Title: RHEB proximity labelling (BioID) in cultured mouse cortical neurons compared with a luciferase-BioID control

RHEB is a small GTPase that activates the mTORC1 kinase complex on lysosomal membranes and is held inactive by the TSC1/TSC2 GTPase-activating complex. A RHEB fusion to a promiscuous biotin ligase was expressed in cultured mouse cortical neurons. Biotinylated nearby proteins were captured with streptavidin and compared by TMT mass spectrometry with captures from neurons expressing a luciferase-biotin ligase control.

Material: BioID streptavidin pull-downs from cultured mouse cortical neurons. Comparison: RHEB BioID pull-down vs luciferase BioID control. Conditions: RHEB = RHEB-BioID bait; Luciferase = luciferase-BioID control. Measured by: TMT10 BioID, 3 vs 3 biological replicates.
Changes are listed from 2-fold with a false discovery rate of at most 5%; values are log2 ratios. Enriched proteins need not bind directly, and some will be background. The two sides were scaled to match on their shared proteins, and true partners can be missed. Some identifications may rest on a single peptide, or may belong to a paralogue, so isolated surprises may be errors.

Of 904 proteins compared, 7 were enriched.

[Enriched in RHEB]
Gene	Description	Log2 fold change	q
Dcx	Neuronal migration protein doublecortin	+1.8	0.02
Rheb	GTP-binding protein Rheb	+1.5	0.02
Sipa1l2	Signal-induced proliferation-associated 1-like protein 2	+1.2	0.02
Kcna4	Potassium voltage-gated channel subfamily A member 4	+1.1	0.02
Pcnp	PEST proteolytic signal-containing nuclear protein	+1.1	0.02
Stmn1	Stathmin	+1.1	0.02
Map2	Microtubule-associated protein 2	+1.0	0.03

Besides the bait itself, the enriched proteins include microtubule-associated proteins: doublecortin and stathmin, typical of developing neurons, and the dendritic protein MAP2. Sipa1l2 is a Rap GTPase-activating protein, so it has a GAP domain related to that of the TSC2 GAP that acts on RHEB.